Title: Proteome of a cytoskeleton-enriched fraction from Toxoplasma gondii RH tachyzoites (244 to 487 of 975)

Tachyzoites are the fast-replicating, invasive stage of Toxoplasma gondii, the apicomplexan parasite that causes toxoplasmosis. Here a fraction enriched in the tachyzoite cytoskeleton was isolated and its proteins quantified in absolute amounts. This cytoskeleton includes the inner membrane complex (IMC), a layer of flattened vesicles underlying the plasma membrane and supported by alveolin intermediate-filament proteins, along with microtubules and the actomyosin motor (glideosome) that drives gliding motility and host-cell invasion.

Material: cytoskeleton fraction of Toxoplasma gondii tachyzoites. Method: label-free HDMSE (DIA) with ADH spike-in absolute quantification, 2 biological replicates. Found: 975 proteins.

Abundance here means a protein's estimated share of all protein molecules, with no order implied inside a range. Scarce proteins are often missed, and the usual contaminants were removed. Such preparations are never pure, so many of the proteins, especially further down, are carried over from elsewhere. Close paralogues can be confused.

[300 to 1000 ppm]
• PSD1pv – Phosphatidylserine decarboxylase 2 proenzyme
• TGGT1_200360 – Transmembrane protein
• TGGT1_201390 – Transmembrane protein
• TGGT1_201680 – Eukaryotic translation initiation factor 3 subunit A
• TGGT1_201760 – Uncharacterized protein
• TGGT1_201800 – Thioredoxin domain-containing protein
• TGGT1_202630 – ATP-dependent metallopeptidase HflB subfamily protein
• TGGT1_202680 – Putative peptidase M16_ alpha subunit
• TGGT1_202770 – RNA recognition motif-containing protein
• TGGT1_203370 – Small-subunit processome Utp12 domain-containing protein
• TGGT1_203540 – Putative RNA binding protein
• TGGT1_203600 – Transmembrane protein
• TGGT1_203780 – Uncharacterized protein
• TGGT1_204340 – Transmembrane protein
• TGGT1_205220 – Putative U5 snRNP-associated subunit
• TGGT1_205350 – Elongation of fatty acids protein
• TGGT1_205570 – Bacterial surface antigen (D15) domain-containing protein
• TGGT1_206610 – Dihydrolipoamide acetyltransferase component of pyruvate dehydrogenase complex
• TGGT1_206690 – Glideosome-associated protein with multiple-membrane spans GAPM2B
• TGGT1_207720 – Nrap protein
• TGGT1_208560 – Carrier superfamily protein
• TGGT1_209260 – Putative cytochrome c oxidase subunit
• TGGT1_211030 – Uncharacterized protein
• TGGT1_211040 – Protein transport protein Sec61 subunit beta
• TGGT1_212250 – XPG N-terminal domain-containing protein
• TGGT1_213900 – Regulator of chromosome condensation RCC1
• TGGT1_214210 – rRNA pseudouridine synthase
• TGGT1_214320 – Facilitative glucose transporter GT1
• TGGT1_214575 – Uncharacterized protein
• TGGT1_214770 – Putative small GTP binding protein rab1a
• TGGT1_214930 – ATPTG10-like domain-containing protein
• TGGT1_214940 – MIC2-associated protein M2AP
• TGGT1_216060 – Transmembrane protein
• TGGT1_216590 – HEAT repeat-containing protein
• TGGT1_216860 – DEAD (Asp-Glu-Ala-Asp) box polypeptide DDX39
• TGGT1_217460 – Glutaminyl-tRNA synthetase (GlnRS)
• TGGT1_217510 – Inner membrane complex protein 19
• TGGT1_217820 – Eukaryotic translation initiation factor 3 subunit M
• TGGT1_218940 – Uncharacterized protein
• TGGT1_219540 – Alanine--tRNA ligase
• TGGT1_219590 – RuvB-like helicase
• TGGT1_220270 – Alveolin domain containing intermediate filament IMC6
• TGGT1_220510 – Uncharacterized protein
• TGGT1_220930 – Choline transporter-like protein
• TGGT1_221320 – Acetyl-CoA carboxylase ACC1
• TGGT1_221510 – Uncharacterized protein
• TGGT1_221670 – Transcriptional elongation factor FACT140
• TGGT1_222170 – Dense-granule antigen DG32
• TGGT1_222210 – SPFH domain / Band 7 family protein
• TGGT1_223040 – Uncharacterized protein
• TGGT1_223050 – Ribosomal protein RPS20
• TGGT1_223410 – Putative eukaryotic initiation factor-4E
• TGGT1_224460 – Putative aminopeptidase n
• TGGT1_224580 – RNA recognition motif-containing protein
• TGGT1_225125 – Pre-rRNA processing protein
• TGGT1_225160 – Transmembrane protein
• TGGT1_225590 – Uncharacterized protein
• TGGT1_225690 – Uncharacterized protein
• TGGT1_226068 – DnaJ domain-containing protein
• TGGT1_226380 – Transmembrane protein
• TGGT1_226590 – Putative cytochrome C oxidase subunit IIa
• TGGT1_226910 – Amylo-alpha-1_6-glucosidase
• TGGT1_226970 – Ribosomal protein RPS11
• TGGT1_226980 – Uncharacterized protein
• TGGT1_227290 – Histone deacetylase
• TGGT1_227620 – Dense granule protein GRA2
• TGGT1_227952 – 14-3-3 superfamily protein
• TGGT1_228190 – Putative eukaryotic initiation factor-3_ subunit 5
• TGGT1_228210 – 26S proteasome regulatory subunit
• TGGT1_228630 – MIR domain-containing protein
• TGGT1_229030 – Signal peptidase complex subunit 2
• TGGT1_229480 – Putative calcium binding protein
• TGGT1_230340 – Uncharacterized protein
• TGGT1_230350 – EF-hand domain-containing protein
• TGGT1_230960 – Putative splicing factor 3b_ subunit 3
• TGGT1_231080 – Ribosomal protein RPL38
• TGGT1_231910 – ATP synthase F1 gamma subunit
• TGGT1_231970 – Pre-mRNA processing splicing factor PRP8
• TGGT1_232050 – DnaJ domain-containing protein
• TGGT1_232260 – Transmembrane protein
• TGGT1_232830 – V-type proton ATPase subunit a
• TGGT1_233010 – Mitogen-activated protein kinase
• TGGT1_233220 – Transmembrane protein
• TGGT1_235340 – Uncharacterized protein
• TGGT1_236540 – RNA recognition motif-containing protein
• TGGT1_236950 – Uncharacterized protein
• TGGT1_237150 – Putative minor histocompatibility antigen h13
• TGGT1_238050 – Nuclease and tudor domain-containing protein
• TGGT1_239400 – Uncharacterized protein
• TGGT1_239590 – WD domain_ G-beta repeat-containing protein
• TGGT1_239800 – Uncharacterized protein
• TGGT1_240060 – Uncharacterized protein
• TGGT1_240510 – Uncharacterized protein
• TGGT1_240650 – Putative coatomer protein complex_ subunit alpha
• TGGT1_242840 – Membrane protein
• TGGT1_243250 – Myosin H
• TGGT1_243960 – Nuclear transport factor 2 (Ntf2) domain-containing protein
• TGGT1_245450 – Uncharacterized protein
• TGGT1_245470 – Mitotic checkpoint protein_ BUB3 family protein
• TGGT1_245680 – Ribosomal protein RPL21
• TGGT1_246220 – LITAF domain-containing protein
• TGGT1_247440 – Transmembrane protein
• TGGT1_247550 – Heat shock protein HSP60
• TGGT1_247770 – Transmembrane protein
• TGGT1_248120 – RSC6/BAF60A-like with A SWIB domain, related protein
• TGGT1_248880 – GTPase RAB7
• TGGT1_249030 – Endonuclease/exonuclease/phosphatase family protein
• TGGT1_249240 – Putative calmodulin
• TGGT1_249530 – Putative exportin 1
• TGGT1_250340 – Centrin 2
• TGGT1_251500 – Eukaryotic translation initiation factor 3 subunit H
• TGGT1_251630 – Vacuolar zinc transporter TgZnT
• TGGT1_251810 – Eukaryotic translation initiation factor 5A
• TGGT1_252360 – Rhoptry kinase family protein ROP24 (Incomplete catalytic triad)
• TGGT1_253430 – Putative asparagine synthetase
• TGGT1_254580 – UDP-galactose transporter family protein
• TGGT1_256000 – Endoplasmic reticulum retention receptor
• TGGT1_256030 – Doublecortin domain-containing protein
• TGGT1_256770 – Putative eukaryotic translation initiation factor 4A_ isoform 3
• TGGT1_257530 – Transporter_ major facilitator family protein
• TGGT1_258050 – Actin like protein ALP2a
• TGGT1_258390 – Putative DnaJ protein
• TGGT1_258500 – Ribosomal RNA-processing protein 7 C-terminal domain-containing protein
• TGGT1_258770 – Putative polypeptide n-acetylgalactosaminyltransferase 12
• TGGT1_258870A – Transmembrane protein
• TGGT1_258970 – Uncharacterized protein
• TGGT1_259010 – Putative vacuolar ATP synthase subunit d
• TGGT1_259240 – 40S ribosomal protein S21
• TGGT1_259260 – Membrane protein FtsH1
• TGGT1_260180 – Uncharacterized protein
• TGGT1_260600 – Pumilio-family RNA binding repeat-containing protein
• TGGT1_261760 – CDP-alcohol phosphatidyltransferase superfamily protein
• TGGT1_262040 – Eukaryotic translation initiation factor 3 subunit K
• TGGT1_262150 – Kelch repeat and K+ channel tetramerisation domain containing protein
• TGGT1_262400 – Lipase
• TGGT1_263320 – Uncharacterized protein
• TGGT1_263630 – Transmembrane protein
• TGGT1_263990 – Uncharacterized protein
• TGGT1_264440 – Signal recognition particle receptor beta subunit protein
• TGGT1_265360 – HotDog ACOT-type domain-containing protein
• TGGT1_266630 – Uncharacterized protein
• TGGT1_267430 – DnaJ domain-containing protein
• TGGT1_267500 – Stripes inner membrane complex protein
• TGGT1_267620 – Multi-pass transmembrane protein
• TGGT1_268200 – RNA recognition motif-containing protein
• TGGT1_269180 – MIF4G domain-containing protein
• TGGT1_269200 – Putative crooked neck family 1 protein isoform 2
• TGGT1_269290 – Uncharacterized protein
• TGGT1_270270 – Family UPF0121 protein
• TGGT1_270510 – Asparaginyl-tRNA synthetase (NOB+tRNA synthase)
• TGGT1_270550 – Putative gamma-glutamyl phosphate reductase
• TGGT1_270690 – Arginyl-tRNA synthetase
• TGGT1_271970 – Glideosome-associated protein with multiple-membrane spans GAPM3
• TGGT1_272010 – H/ACA ribonucleoprotein complex subunit
• TGGT1_272350 – mRNA export protein
• TGGT1_272520 – Uncharacterized protein
• TGGT1_273370 – Coatomer subunit gamma
• TGGT1_273560 – Putative kinesin heavy chain
• TGGT1_273840 – Brix domain-containing protein
• TGGT1_274060 – 2-oxoglutarate/malate translocase OMT
• TGGT1_275480 – Myb family DNA-binding domain-containing protein
• TGGT1_275802 – SRP72 RNA-binding domain-containing protein
• TGGT1_275810 – Ribosomal protein RPS10
• TGGT1_275860 – Dense granule protein GRA12
• TGGT1_276170 – Phosphatidylinositol 3-and 4-kinase
• TGGT1_276890 – Uncharacterized protein
• TGGT1_278780 – Ubiquitin-like domain-containing protein
• TGGT1_278830 – Glucose-6-phosphate 1-dehydrogenase
• TGGT1_278870 – Myosin F
• TGGT1_279370 – SNARE associated Golgi protein
• TGGT1_279390 – Putative proliferation-associated protein 2G4
• TGGT1_280370 – KH domain protein
• TGGT1_280380 – Poly(ADP-ribose) glycohydrolase
• TGGT1_280480 – EF hand domain-containing protein
• TGGT1_282180 – Uncharacterized protein
• TGGT1_283730 – Transmembrane 9 superfamily member
• TGGT1_285240 – 3-oxo-5-alpha-steroid 4-dehydrogenase
• TGGT1_286920 – SWIRM domain-containing protein
• TGGT1_287270 – Transmembrane protein
• TGGT1_288000 – Bacterial alpha-2-macroglobulin MG10 domain-containing protein
• TGGT1_288500 – FAD Malate-dehydrogenase (MDH-FAD)
• TGGT1_288750 – Ubiquinol-cytochrome c reductase
• TGGT1_289830 – Eukaryotic translation initiation factor 3 subunit I
• TGGT1_289970 – Uncharacterized protein
• TGGT1_290030 – Transmembrane protein
• TGGT1_290160 – Sortilin
• TGGT1_290200 – NAD/NADP octopine/nopaline dehydrogenase_ alpha-helical domain-containing protein
• TGGT1_290660 – RNA recognition motif-containing protein
• TGGT1_290700 – Transmembrane protein
• TGGT1_290850 – WD-40 repeat protein
• TGGT1_290980 – Putative glycine C-acetyltransferase
• TGGT1_291140 – CCR4-Not complex component_ Not1 protein
• TGGT1_291330 – RNA recognition motif-containing protein
• TGGT1_291890 – Microneme protein MIC1
• TGGT1_292220 – PCI domain-containing protein
• TGGT1_293190 – Endonuclease/exonuclease/phosphatase family protein
• TGGT1_293360 – Uncharacterized protein
• TGGT1_294670 – Eukaryotic translation initiation factor 3 subunit G
• TGGT1_294790 – Uncharacterized protein
• TGGT1_297460 – Uncharacterized protein
• TGGT1_297880 – Dense granule protein DG32
• TGGT1_298630 – Vacuolar transporter chaperone VTC2
• TGGT1_301420 – Spindle assembly abnormal protein 6 N-terminal domain-containing protein
• TGGT1_304740 – Rhoptry kinase family protein ROP35
• TGGT1_304990 – Guanylate-binding protein_ N-terminal domain-containing protein
• TGGT1_305010 – Putative pre-mRNA branch site protein p14
• TGGT1_305240 – XPA binding protein 2 family protein
• TGGT1_306030 – Glutathione s-transferase_ n-terminal domain containing protein
• TGGT1_308020 – SAG-related sequence SRS57
• TGGT1_308970 – Transmembrane protein
• TGGT1_309140 – Transducin beta-like protein TBL1
• TGGT1_309570 – DEAD/DEAH box helicase domain-containing protein
• TGGT1_309950 – NLE (NUC135) domain-containing protein
• TGGT1_310180 – Transmembrane protein
• TGGT1_310950 – AP2 domain transcription factor AP2XI-3
• TGGT1_311030 – HEAT repeat-containing protein 1
• TGGT1_311290 – Protein tyrosine phosphatase family protein_ ptpla protein
• TGGT1_312090 – Ribosomal protein RPL23
• TGGT1_312100 – Plasma membrane-type Ca(2+)-ATPase A1 PMCAA1
• TGGT1_312150 – Transmembrane protein
• TGGT1_313010 – DEAD (Asp-Glu-Ala-Asp) box polypeptide DDX6
• TGGT1_313080 – Transmembrane protein
• TGGT1_313640 – Transmembrane protein
• TGGT1_314080 – Uncharacterized protein
• TGGT1_314260 – Uncharacterized protein
• TGGT1_314410 – Putative aquarius
• TGGT1_314750 – Ribosomal L1p/L10e family protein
• TGGT1_315210 – Putative rhoptry protein
• TGGT1_315220 – Rhoptry protein ROP14
• TGGT1_315320 – SAG-related sequence SRS52A
• TGGT1_315490 – Rhoptry protein ROP10
• TGGT1_315610 – Uncharacterized protein
• TGGT1_315750 – Uncharacterized protein
• TGGT1_315780 – Putative myosin regulatory light chain
• TGGT1_316340 – Inner membrane complex protein 22
• TGGT1_317720 – Putative eukaryotic translation initiation factor 3 subunit 7
• TGGT1_318440 – Helicase associated domain (Ha2) protein
• TGGT1_318510 – Putative N-ethylmaleimide-sensitive fusion protein
• TGGT1_319340 – Kelch motif protein
• TGGT1_319510 – Uncharacterized protein
• TGGT1_320020 – Transporter_ major facilitator family protein
• TGGT1_320220 – Putative ubiquinol cytochrome c oxidoreductase
• TGGT1_321680 – Hyaluronan/mRNA-binding protein domain-containing protein
• TGGT1_411430 – Rhoptry protein ROP5